VIT_05s0029g00330 – Adenosylhomocysteinase, Vitis vinifera [A5C5K3]

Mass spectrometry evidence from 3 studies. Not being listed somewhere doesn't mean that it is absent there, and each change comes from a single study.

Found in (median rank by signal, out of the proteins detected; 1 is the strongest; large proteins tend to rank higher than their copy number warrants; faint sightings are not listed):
leaf petiole (Vitis vinifera with Grapevine red blotch virus); #69 of 4000 (1 study)
leaf petiole; #110 of 3900 (1 study)
berry skin (Vitis vinifera with Vitis berlandieri with Vitis riparia); #80 of 1000 (1 study)
berry mesocarp; #94 of 1400 (1 study)
young leaf (Vitis vinifera with Grapevine red blotch virus); #160 of 2400 (1 study)
young leaf; #160 of 2400 (1 study)
berry skin; #120 of 1000 (1 study)
berry skin (Vitis vinifera with Vitis labrusca); #160 of 820 (1 study)
leaf (Vitis vinifera with Grapevine red blotch virus); #310 of 3000 (1 study)
leaf; #390 of 2900 (1 study)

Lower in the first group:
post-veraison vs pre-veraison, in berry mesocarp of Niagara Rosada grapevine: 1.5× (n=3)
post-veraison vs veraison, in berry mesocarp of Niagara Rosada grapevine: 1.7× (n=3)